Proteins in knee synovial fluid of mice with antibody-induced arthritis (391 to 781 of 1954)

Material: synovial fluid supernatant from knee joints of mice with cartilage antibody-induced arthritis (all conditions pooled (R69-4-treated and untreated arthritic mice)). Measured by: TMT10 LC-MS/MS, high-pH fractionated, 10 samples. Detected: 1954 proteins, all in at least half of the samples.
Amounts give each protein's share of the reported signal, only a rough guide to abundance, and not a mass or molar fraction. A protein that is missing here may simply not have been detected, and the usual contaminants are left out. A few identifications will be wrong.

| Symbol | Protein | Amount (%) |
| --- | --- | --- |
| Cd44 | CD44 antigen | 0.047 |
| Psmd2 | 26S proteasome non-ATPase regulatory subunit 2 | 0.047 |
| Lasp1 | LIM and SH3 domain protein 1 | 0.047 |
| Psma3 | Proteasome subunit alpha type-3 | 0.047 |
| Col6a3 | Collagen, type VI, alpha 3 | 0.047 |
| Dnm2 | Dynamin-2 | 0.047 |
| Lgals1 | Galectin-1 | 0.046 |
| Jchain | Immunoglobulin J chain | 0.046 |
| Psma5 | Proteasome subunit alpha type-5 | 0.046 |
| Capn1 | Calpain-1 catalytic subunit | 0.046 |
| Proc | Vitamin K-dependent protein C | 0.046 |
| Pitpna | Phosphatidylinositol transfer protein alpha isoform | 0.046 |
| Selenbp1/Selenbp2 | Methanethiol oxidase | 0.045 |
| Arpc3 | Actin-related protein 2/3 complex subunit 3 | 0.045 |
| Vasp | Vasodilator-stimulated phosphoprotein | 0.045 |
| Atp1a1 | Sodium/potassium-transporting ATPase subunit alpha-1 | 0.045 |
| H1-4 | Histone H1.4 | 0.045 |
| Diaph1 | Protein diaphanous homolog 1 | 0.045 |
| Ctsd | Cathepsin D | 0.044 |
| Cilp | Cartilage intermediate layer protein 1 | 0.044 |
| Pdia6 | Protein disulfide-isomerase A6 | 0.044 |
| Ptgr1 | Prostaglandin reductase 1 | 0.044 |
| Cct5 | T-complex protein 1 subunit epsilon | 0.044 |
| Rps3a | Small ribosomal subunit protein eS1 | 0.044 |
| Man1a1 | Mannosyl-oligosaccharide 1,2-alpha-mannosidase IA | 0.044 |
| Cct3 | T-complex protein 1 subunit gamma | 0.044 |
| Arpc5 | Actin-related protein 2/3 complex subunit 5 | 0.043 |
| Lgals3 | Galectin-3 | 0.043 |
| Plec | Plectin | 0.043 |
| Rpl7 | Large ribosomal subunit protein uL30 | 0.043 |
| Col3a1 | Collagen alpha-1(III) chain | 0.042 |
| Adpgk | ADP-dependent glucokinase | 0.042 |
| Cct4 | T-complex protein 1 subunit delta | 0.042 |
| Hcls1 | Hematopoietic lineage cell-specific protein | 0.042 |
| Man2b1 | Lysosomal alpha-mannosidase | 0.042 |
| Tcp1 | T-complex protein 1 subunit alpha | 0.042 |
| Atp5f1a | ATP synthase F(1) complex subunit alpha, mitochondrial | 0.042 |
| Kpnb1 | Importin subunit beta-1 | 0.042 |
| Txn | Thioredoxin | 0.042 |
| Zyx | Zyxin | 0.041 |
| Tgm2 | Protein-glutamine gamma-glutamyltransferase 2 | 0.041 |
| Ostf1 | Osteoclast-stimulating factor 1 | 0.04 |
| Alox5 | Polyunsaturated fatty acid 5-lipoxygenase | 0.04 |
| Ak1 | Adenylate kinase isoenzyme 1 | 0.04 |
| Rplp2 | Large ribosomal subunit protein P2 | 0.04 |
| Col1a2 | Collagen alpha-2(I) chain | 0.04 |
| Apoc2 | Apolipoprotein C-II | 0.039 |
| Rps9 | Small ribosomal subunit protein uS4 | 0.039 |
| S100a6 | Protein S100-A6 | 0.039 |
| Pdia4 | Protein disulfide-isomerase A4 | 0.039 |
| Cast | Calpastatin | 0.039 |
| Slpi | Antileukoproteinase | 0.039 |
| Akr1a1 | Aldo-keto reductase family 1 member A1 | 0.039 |
| Aprt | Adenine phosphoribosyltransferase | 0.039 |
| Tppp3 | Tubulin polymerization-promoting protein family member 3 | 0.039 |
| Pcbp1 | Poly(rC)-binding protein 1 | 0.038 |
| Ctsg | Cathepsin G | 0.038 |
| Rpl12 | Large ribosomal subunit protein uL11 | 0.038 |
| Hnrnpd | Heterogeneous nuclear ribonucleoprotein D0 | 0.038 |
| Rpl3 | Large ribosomal subunit protein uL3 | 0.037 |
| Mtpn | Myotrophin | 0.037 |
| Hsd11b1 | 11-beta-hydroxysteroid dehydrogenase 1 | 0.037 |
| Capza2 | F-actin-capping protein subunit alpha-2 | 0.037 |
| Orm2 | Alpha-1-acid glycoprotein 2 | 0.037 |
| Apobr | Apolipoprotein B receptor | 0.037 |
| Ywhaq | 14-3-3 protein theta | 0.037 |
| Lyn | Tyrosine-protein kinase Lyn | 0.037 |
| Rab11b/Rab11a | Ras-related protein Rab-11B | 0.037 |
| Sncg | Gamma-synuclein | 0.037 |
| Plcg2 | 1-phosphatidylinositol 4,5-bisphosphate phosphodiesterase gamma-2 | 0.037 |
| Fth1 | Ferritin heavy chain | 0.037 |
| Ifnar2 | Interferon alpha/beta receptor 2 | 0.036 |
| Rab5c | Ras-related protein Rab-5C | 0.036 |
| Ahcy | Adenosylhomocysteinase | 0.036 |
| Lyz2 | Lysozyme C-2 | 0.036 |
| Rps6ka1 | Ribosomal protein S6 kinase alpha-1 | 0.036 |
| Bgn | Biglycan | 0.036 |
| Sod3 | Extracellular superoxide dismutase [Cu-Zn] | 0.036 |
| Rps8 | Small ribosomal subunit protein eS8 | 0.036 |
| Psmd13 | 26S proteasome non-ATPase regulatory subunit 13 | 0.036 |
| Itgal | Integrin alpha-L | 0.035 |
| Atp5f1b | ATP synthase F(1) complex catalytic subunit beta, mitochondrial | 0.035 |
| Gstp1/Gstp2 | Glutathione S-transferase P 1 | 0.035 |
| Fgr | Tyrosine-protein kinase Fgr | 0.035 |
| Psmb8 | Proteasome subunit beta type-8 | 0.035 |
| Skap2 | Src kinase-associated phosphoprotein 2 | 0.035 |
| P01645 | Ig kappa chain V-V region HP 93G7 | 0.035 |
| Rnase4 | Ribonuclease 4 | 0.035 |
| Hexb | Beta-hexosaminidase subunit beta | 0.035 |
| Usp5 | Ubiquitin carboxyl-terminal hydrolase 5 | 0.035 |
| H1-1 | Histone H1.1 | 0.035 |
| Ddx5 | Probable ATP-dependent RNA helicase DDX5 | 0.035 |
| Twf2 | Twinfilin-2 | 0.035 |
| Tubb5 | Tubulin beta-5 chain | 0.034 |
| Lbr | Delta(14)-sterol reductase LBR | 0.034 |
| Gsto1 | Glutathione S-transferase omega-1 | 0.034 |
| Slk | STE20-like serine/threonine-protein kinase | 0.034 |
| Mup14 | Major urinary protein 12 | 0.034 |
| Ces2e | Pyrethroid hydrolase Ces2e | 0.034 |
| Igkv6-13 | Immunoglobulin kappa variable 6-13 | 0.034 |
| Rps11 | Small ribosomal subunit protein uS17 | 0.034 |
| Pgls | 6-phosphogluconolactonase | 0.034 |
| Vwa5a | von Willebrand factor A domain-containing protein 5A | 0.034 |
| Capza1 | F-actin-capping protein subunit alpha-1 | 0.034 |
| Gp1ba | Platelet glycoprotein Ib alpha chain | 0.034 |
| Gys1 | Glycogen [starch] synthase, muscle | 0.034 |
| Arg1 | Arginase-1 | 0.033 |
| Rplp0 | Large ribosomal subunit protein uL10 | 0.033 |
| env | MLV-related proviral Env polyprotein | 0.033 |
| Vcan | Versican core protein | 0.033 |
| Ddx39b | Spliceosome RNA helicase Ddx39b | 0.033 |
| Ehd2 | EH domain-containing protein 2 | 0.033 |
| Npm1 | Nucleophosmin | 0.033 |
| Tpt1 | Translationally-controlled tumor protein | 0.032 |
| Spp1 | Osteopontin | 0.032 |
| Ighv1-82 | Immunoglobulin heavy variable 1-82 | 0.032 |
| Ppib | Peptidyl-prolyl cis-trans isomerase B | 0.032 |
| Vav1 | Proto-oncogene vav | 0.032 |
| Ppp1ca/Ppp1cc | Serine/threonine-protein phosphatase PP1-alpha catalytic subunit | 0.032 |
| Eef1d | Elongation factor 1-delta | 0.032 |
| Mt2 | Metallothionein-2 | 0.032 |
| Fstl1 | Follistatin-related protein 1 | 0.032 |
| Ptma | Prothymosin alpha | 0.031 |
| Nckap1l | Nck-associated protein 1-like | 0.031 |
| S100a8 | Protein S100-A8 | 0.031 |
| Pxn | Paxillin | 0.031 |
| Hnrnpc | Heterogeneous nuclear ribonucleoproteins C1/C2 | 0.031 |
| Copb1 | Coatomer subunit beta | 0.031 |
| Kctd12 | BTB/POZ domain-containing protein KCTD12 | 0.031 |
| Syne1 | Nesprin-1 | 0.031 |
| Rpsa | Small ribosomal subunit protein uS2 | 0.031 |
| Vat1 | Synaptic vesicle membrane protein VAT-1 homolog | 0.031 |
| Arhgef1 | Rho guanine nucleotide exchange factor 1 | 0.031 |
| C1qc | Complement C1q subcomponent subunit C | 0.031 |
| Psma2 | Proteasome subunit alpha type-2 | 0.031 |
| Adprh | ADP-ribosylhydrolase ARH1 | 0.031 |
| Atp6v1b2 | V-type proton ATPase subunit B, brain isoform | 0.031 |
| Psmb2 | Proteasome subunit beta type-2 | 0.031 |
| Retnlg | Resistin-like gamma | 0.031 |
| Rpl10a | Large ribosomal subunit protein uL1 | 0.031 |
| Arhgap1 | Rho GTPase-activating protein 1 | 0.031 |
| A0A0A0MQC1 | VH region | 0.03 |
| Rac1/Rac3 | Ras-related C3 botulinum toxin substrate 1 | 0.03 |
| Dpp3 | Dipeptidyl peptidase 3 | 0.03 |
| Me1 | NADP-dependent malic enzyme | 0.03 |
| Rps6 | Small ribosomal subunit protein eS6 | 0.03 |
| Elmo1 | Engulfment and cell motility protein 1 | 0.03 |
| Clta | Clathrin light chain A | 0.03 |
| Fcgbp | Fc fragment of IgG-binding protein | 0.03 |
| Vps35 | Vacuolar protein sorting-associated protein 35 | 0.03 |
| Ces1d | Carboxylesterase 1D | 0.03 |
| Timp1 | Metalloproteinase inhibitor 1 | 0.03 |
| Arpc4 | Actin-related protein 2/3 complex subunit 4 | 0.03 |
| Rab14 | Ras-related protein Rab-14 | 0.03 |
| Cd14 | Monocyte differentiation antigen CD14 | 0.03 |
| Ppid | Peptidyl-prolyl cis-trans isomerase D | 0.03 |
| Cd9 | CD9 antigen | 0.03 |
| Gmfg | Glia maturation factor gamma | 0.03 |
| Adgre5 | Adhesion G protein-coupled receptor E5 | 0.03 |
| Cmpk1 | UMP-CMP kinase | 0.029 |
| Cyba | Cytochrome b-245 light chain | 0.029 |
| Nucb1 | Nucleobindin-1 | 0.029 |
| A2m | Alpha-2-macroglobulin-P | 0.029 |
| Hmgn5 | High mobility group nucleosome-binding domain-containing protein 5 | 0.029 |
| Clec3a | C-type lectin domain family 3 member A | 0.029 |
| Aldh9a1 | 4-trimethylaminobutyraldehyde dehydrogenase | 0.029 |
| Clic4 | Chloride intracellular channel protein 4 | 0.028 |
| CP3-10VL | Aberrantly recombined kappa chain Vk8/J1 region | 0.028 |
| Cpne1 | Copine-1 | 0.028 |
| Rpl23a | Large ribosomal subunit protein uL23 | 0.028 |
| Psmd11 | 26S proteasome non-ATPase regulatory subunit 11 | 0.028 |
| Adh5 | Alcohol dehydrogenase class-3 | 0.028 |
| Impa1 | Inositol monophosphatase 1 | 0.028 |
| Prkcd | Protein kinase C delta type | 0.028 |
| Syk | Tyrosine-protein kinase SYK | 0.028 |
| Elane | Neutrophil elastase | 0.028 |
| Glul | Glutamine synthetase | 0.028 |
| Rps4x | Small ribosomal subunit protein eS4 | 0.028 |
| Ptbp1 | Polypyrimidine tract-binding protein 1 | 0.028 |
| Tmod3 | Tropomodulin-3 | 0.028 |
| Coro7 | Coronin-7 | 0.028 |
| Ighv1-76 | Immunoglobulin heavy variable 1-76 | 0.028 |
| Pa2g4 | Proliferation-associated protein 2G4 | 0.028 |
| Crip1 | Cysteine-rich protein 1 | 0.028 |
| Phgdh | D-3-phosphoglycerate dehydrogenase | 0.028 |
| Igkv12-44 | Ig kappa chain V-V region MOPC 149 | 0.028 |
| Eml2 | Echinoderm microtubule-associated protein-like 2 | 0.028 |
| Pcyox1 | Prenylcysteine oxidase 1 | 0.027 |
| Actr1a | Alpha-centractin | 0.027 |
| Ube2l3 | Ubiquitin-conjugating enzyme E2 L3 | 0.027 |
| Rpl18a | Large ribosomal subunit protein eL20 | 0.027 |
| Arf1/Arf3/Arf2 | ADP-ribosylation factor 1 | 0.027 |
| Hyou1 | Hypoxia up-regulated protein 1 | 0.027 |
| Glod4 | Glyoxalase domain-containing protein 4 | 0.027 |
| Hdgf | Hepatoma-derived growth factor | 0.027 |
| Cd63 | CD63 antigen | 0.027 |
| Bin2 | Bridging integrator 2 | 0.027 |
| Fh | Fumarate hydratase, mitochondrial | 0.027 |
| Aspn | Asporin | 0.027 |
| Eif5a/Eif5a2 | Eukaryotic translation initiation factor 5A-1 | 0.027 |
| Btd | Biotinidase | 0.027 |
| Prtn3 | Myeloblastin | 0.027 |
| Cct7 | T-complex protein 1 subunit eta | 0.027 |
| Gng5 | Guanine nucleotide-binding protein G(I)/G(S)/G(O) subunit gamma-5 | 0.027 |
| Pcna | Proliferating cell nuclear antigen | 0.027 |
| Mt1 | Metallothionein-1 | 0.027 |
| Inmt | Indolethylamine N-methyltransferase | 0.026 |
| Hnrnpm | Heterogeneous nuclear ribonucleoprotein M | 0.026 |
| Nars1 | Asparagine--tRNA ligase, cytoplasmic | 0.026 |
| P06330 | Ig heavy chain V region AC38 205.12 | 0.026 |
| Snx2 | Sorting nexin-2 | 0.026 |
| Got2 | Aspartate aminotransferase, mitochondrial | 0.026 |
| Vps29 | Vacuolar protein sorting-associated protein 29 | 0.026 |
| Tpd52 | Tumor protein D52 | 0.026 |
| Il16 | Pro-interleukin-16 | 0.026 |
| Rps7 | Small ribosomal subunit protein eS7 | 0.026 |
| Nans | N-acetylneuraminate-9-phosphate synthase | 0.026 |
| Pebp1 | Phosphatidylethanolamine-binding protein 1 | 0.026 |
| Capn2 | Calpain-2 catalytic subunit | 0.026 |
| Mcemp1 | Mast cell-expressed membrane protein 1 | 0.026 |
| Psmd1 | 26S proteasome non-ATPase regulatory subunit 1 | 0.026 |
| Ighv6-6 | Immunoglobulin heavy variable 6-6 | 0.026 |
| Gdi1 | Rab GDP dissociation inhibitor alpha | 0.026 |
| Ipo5 | Importin-5 | 0.026 |
| Nherf1 | Na(+)/H(+) exchange regulatory cofactor NHE-RF1 | 0.026 |
| Pram1 | PML-RARA-regulated adapter molecule 1 | 0.026 |
| Septin9 | Septin-9 | 0.026 |
| Inhba | Inhibin beta A chain | 0.026 |
| Vcam1 | Vascular cell adhesion protein 1 | 0.026 |
| Flot2 | Flotillin-2 | 0.026 |
| Psmc1 | 26S proteasome regulatory subunit 4 | 0.026 |
| Cycs | Cytochrome c, somatic | 0.026 |
| Thbs3 | Thrombospondin-3 | 0.026 |
| Psme2 | Proteasome activator complex subunit 2 | 0.025 |
| Abi1 | Uncharacterized protein | 0.025 |
| Coro1b | Coronin-1B | 0.025 |
| Tagln | Transgelin | 0.025 |
| Mup20 | Major urinary protein 20 | 0.025 |
| Prelp | Prolargin | 0.025 |
| Set | Protein SET | 0.025 |
| Clec3b | Tetranectin | 0.025 |
| C1qb | Complement C1q subcomponent subunit B | 0.025 |
| Hnrnpab | Heterogeneous nuclear ribonucleoprotein A/B | 0.025 |
| Rpl7a | Large ribosomal subunit protein eL8 | 0.025 |
| Sell | L-selectin | 0.025 |
| Psmb7 | Proteasome subunit beta type-7 | 0.025 |
| Ahsa1 | Activator of 90 kDa heat shock protein ATPase homolog 1 | 0.025 |
| Adss2 | Adenylosuccinate synthetase isozyme 2 | 0.025 |
| Evi2b | Protein EVI2B | 0.025 |
| Top1 | DNA topoisomerase 1 | 0.024 |
| Mthfd1 | C-1-tetrahydrofolate synthase, cytoplasmic | 0.024 |
| Vdac2 | Non-selective voltage-gated ion channel VDAC2 | 0.024 |
| Slc16a3 | Monocarboxylate transporter 4 | 0.024 |
| Eef1b | Elongation factor 1-beta | 0.024 |
| Rps13 | Small ribosomal subunit protein uS15 | 0.024 |
| Snx5 | Sorting nexin-5 | 0.024 |
| Rrbp1 | Ribosome-binding protein 1 | 0.024 |
| Blvrb | Flavin reductase (NADPH) | 0.024 |
| Ppp2ca/Ppp2cb | Serine/threonine-protein phosphatase 2A catalytic subunit alpha isoform | 0.024 |
| Dock8 | Dedicator of cytokinesis protein 8 | 0.024 |
| Nampt | Nicotinamide phosphoribosyltransferase | 0.024 |
| Gars1 | Glycine--tRNA ligase | 0.024 |
| Rab3d | Ras-related protein Rab-3D | 0.024 |
| Fam107b | Protein FAM107B | 0.024 |
| S100a13 | Protein S100-A13 | 0.023 |
| Ranbp1 | Ran-specific GTPase-activating protein | 0.023 |
| Ssb | Lupus La protein homolog | 0.023 |
| Postn | Periostin | 0.023 |
| Rpl4 | Large ribosomal subunit protein uL4 | 0.023 |
| Pycard | Apoptosis-associated speck-like protein containing a CARD | 0.023 |
| F11 | Coagulation factor XI | 0.023 |
| Psmd3 | 26S proteasome non-ATPase regulatory subunit 3 | 0.023 |
| Rps16 | Small ribosomal subunit protein uS9 | 0.023 |
| Fdps | Farnesyl pyrophosphate synthase | 0.023 |
| Rab2a | Ras-related protein Rab-2A | 0.023 |
| Fbln2 | Fibulin-2 | 0.023 |
| Blvra | Biliverdin reductase A | 0.023 |
| Coro1c | Coronin-1C | 0.023 |
| Dek | Protein DEK | 0.023 |
| Uggt1 | UDP-glucose:glycoprotein glucosyltransferase 1 | 0.023 |
| Hprt1 | Hypoxanthine-guanine phosphoribosyltransferase | 0.023 |
| Ca1 | Carbonic anhydrase 1 | 0.022 |
| Grb2 | Growth factor receptor-bound protein 2 | 0.022 |
| Copb2 | Coatomer subunit beta' | 0.022 |
| Slfn1 | Schlafen family member 1 | 0.022 |
| Chmp4b | Charged multivesicular body protein 4b | 0.022 |
| Arrb2 | Beta-arrestin-2 | 0.022 |
| Elob | Elongin-B | 0.022 |
| Tbca | Tubulin-specific chaperone A | 0.022 |
| Col12a1 | Collagen alpha-1(XII) chain | 0.022 |
| Ctsz | Cathepsin Z | 0.022 |
| Rps25 | Small ribosomal subunit protein eS25 | 0.022 |
| Tpp2 | Tripeptidyl-peptidase 2 | 0.022 |
| Cst3 | Cystatin-C | 0.022 |
| Ptx3 | Pentraxin-related protein PTX3 | 0.022 |
| S100a4 | Protein S100-A4 | 0.022 |
| Stmn1 | Stathmin | 0.021 |
| Psmc2 | 26S proteasome regulatory subunit 7 | 0.021 |
| Flii | Protein flightless-1 homolog | 0.021 |
| Fabp5 | Fatty acid-binding protein 5 | 0.021 |
| Hnrnpul2 | Heterogeneous nuclear ribonucleoprotein U-like protein 2 | 0.021 |
| Dbnl | Drebrin-like protein | 0.021 |
| Ighv7-1 | Ig heavy chain V region M511 | 0.021 |
| Msra | Mitochondrial peptide methionine sulfoxide reductase | 0.021 |
| Plin3 | Perilipin-3 | 0.021 |
| Ube2n | Ubiquitin-conjugating enzyme E2 N | 0.021 |
| Olfm4 | Olfactomedin-4 | 0.021 |
| Pfkp | ATP-dependent 6-phosphofructokinase, platelet type | 0.021 |
| Hspd1 | 60 kDa heat shock protein, mitochondrial | 0.021 |
| Cela1 | Chymotrypsin-like elastase family member 1 | 0.021 |
| Cd47 | Leukocyte surface antigen CD47 | 0.021 |
| Cct6a | T-complex protein 1 subunit zeta | 0.021 |
| Adipoq | Adiponectin | 0.021 |
| Rad23b | UV excision repair protein RAD23 homolog B | 0.021 |
| Kif5b | Kinesin-1 heavy chain | 0.021 |
| Capns1 | Calpain small subunit 1 | 0.02 |
| Banf1 | Barrier-to-autointegration factor | 0.02 |
| Rpl6 | Large ribosomal subunit protein eL6 | 0.02 |
| Ptms | Ptms protein | 0.02 |
| Glud1 | Glutamate dehydrogenase 1, mitochondrial | 0.02 |
| Eif3c | Eukaryotic translation initiation factor 3 subunit C | 0.02 |
| Stk10 | Serine/threonine-protein kinase 10 | 0.02 |
| Igkv9-124 | Immunoglobulin kappa chain variable 9-124 | 0.02 |
| Sae1 | SUMO-activating enzyme subunit 1 | 0.02 |
| Mup3 | Major urinary protein 3 | 0.02 |
| Slc2a3 | Solute carrier family 2, facilitated glucose transporter member 3 | 0.02 |
| Pglyrp1 | Peptidoglycan recognition protein 1 | 0.02 |
| Psmc3 | 26S proteasome regulatory subunit 6A | 0.02 |
| Tsn | Translin | 0.02 |
| Hpcal1/Hpca | Hippocalcin-like protein 1 | 0.02 |
| Efhd2 | EF-hand domain-containing protein D2 | 0.02 |
| Ganab | Neutral alpha-glucosidase AB | 0.02 |
| Igfbp5 | Insulin-like growth factor-binding protein 5 | 0.02 |
| Psmb3 | Proteasome subunit beta type-3 | 0.02 |
| Xpo1 | Exportin-1 | 0.02 |
| Flot1 | Flotillin-1 | 0.02 |
| Aldh3b1 | Aldehyde dehydrogenase family 3 member B1 | 0.02 |
| Cpq | Carboxypeptidase Q | 0.02 |
| Pls3 | Plastin-3 | 0.02 |
| Ighg1 | Ig gamma-1 chain C region, membrane-bound form | 0.019 |
| Ddx3x/Ddx3y/D1Pas1 | ATP-dependent RNA helicase DDX3X | 0.019 |
| Hnrnpa1 | Heterogeneous nuclear ribonucleoprotein A1 | 0.019 |
| Add1 | Alpha-adducin | 0.019 |
| Mif | Macrophage migration inhibitory factor | 0.019 |
| Colec11 | Collectin-11 | 0.019 |
| Q920E9 | Pterin-mimicking anti-idiotope kappa chain variable region | 0.019 |
| Sfpq | Splicing factor, proline- and glutamine-rich | 0.019 |
| Aco1 | Cytoplasmic aconitate hydratase | 0.019 |
| Khsrp | Far upstream element-binding protein 2 | 0.019 |
| Arhgap45 | Rho GTPase-activating protein 45 | 0.019 |
| Cstb | Cystatin-B | 0.019 |
| A2IXM7 | Anti-CD30 moab Ki-4 scFv | 0.019 |
| Hck | Tyrosine-protein kinase HCK | 0.019 |
| Hapln1 | Hyaluronan and proteoglycan link protein 1 | 0.019 |
| Pgm2 | Phosphopentomutase | 0.019 |
| Hnrnpul1 | Heterogeneous nuclear ribonucleoprotein U-like protein 1 | 0.019 |
| Psmb1 | Proteasome subunit beta type-1 | 0.019 |
| Albfm1 | Albumin superfamily member 1 | 0.019 |
| A0A075B5Q0 | Pterin-mimicking anti-idiotope heavy chain variable region | 0.019 |
| Cdc37 | Hsp90 co-chaperone Cdc37 | 0.019 |
| Glrx3 | Glutaredoxin-3 | 0.019 |
| Rpia | Ribose-5-phosphate isomerase | 0.019 |
| Pde2a | cGMP-dependent 3',5'-cyclic phosphodiesterase | 0.019 |
| Txnrd1 | Thioredoxin reductase 1, cytoplasmic | 0.019 |
| Sugt1 | Protein SGT1 homolog | 0.019 |
| Rpl24 | Large ribosomal subunit protein eL24 | 0.018 |
| Anp32b | Acidic leucine-rich nuclear phosphoprotein 32 family member B | 0.018 |
| Nap1l1 | Nucleosome assembly protein 1-like 1 | 0.018 |
| Ighv1-18 | Immunoglobulin heavy variable V1-18 | 0.018 |
| Apon | Uncharacterized protein | 0.018 |
| Fcer1g | High affinity immunoglobulin epsilon receptor subunit gamma | 0.018 |
| Ap2a2/Ap2a1 | AP-2 complex subunit alpha-2 | 0.018 |
| Zmpste24 | CAAX prenyl protease 1 homolog | 0.018 |
| Arcn1 | Coatomer subunit delta | 0.018 |
| Sars1 | Serine--tRNA ligase, cytoplasmic | 0.018 |
| Hint1 | Adenosine 5'-monophosphoramidase HINT1 | 0.018 |
| Rab6a | Ras-related protein Rab-6A | 0.018 |
| Rps19 | Small ribosomal subunit protein eS19 | 0.018 |
| Hp1bp3 | Heterochromatin protein 1-binding protein 3 | 0.018 |
| Syncrip | Heterogeneous nuclear ribonucleoprotein Q | 0.018 |
| Ap1b1 | AP-1 complex subunit beta-1 | 0.018 |
| Hsd17b11 | Estradiol 17-beta-dehydrogenase 11 | 0.018 |
| Rac2 | Ras-related C3 botulinum toxin substrate 2 | 0.018 |
| Cdh5 | Cadherin-5 | 0.018 |
| Rdx | Radixin | 0.018 |
| Prmt1 | Protein arginine N-methyltransferase 1 | 0.018 |
| Rpl31 | Large ribosomal subunit protein eL31 | 0.018 |
| Ptges3 | Prostaglandin E synthase 3 | 0.018 |
| Ptpa | Serine/threonine-protein phosphatase 2A activator | 0.018 |
| Atg3 | Ubiquitin-like-conjugating enzyme ATG3 | 0.018 |
| Stxbp2 | Syntaxin-binding protein 2 | 0.018 |